Haloferax volcanii HVO_B0084, DUF336 family protein

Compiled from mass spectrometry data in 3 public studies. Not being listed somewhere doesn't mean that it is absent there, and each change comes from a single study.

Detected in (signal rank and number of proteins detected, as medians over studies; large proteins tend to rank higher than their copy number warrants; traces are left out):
• cultured cells — no. 670 of 2100 (2 studies, 570 to 770)

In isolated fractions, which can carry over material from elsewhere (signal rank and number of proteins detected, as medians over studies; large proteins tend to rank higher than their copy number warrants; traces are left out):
• cultured cells, soluble fraction — no. 310 of 2200 (1 study)
• cultured cells, membranes — no. 580 of 2200 (1 study)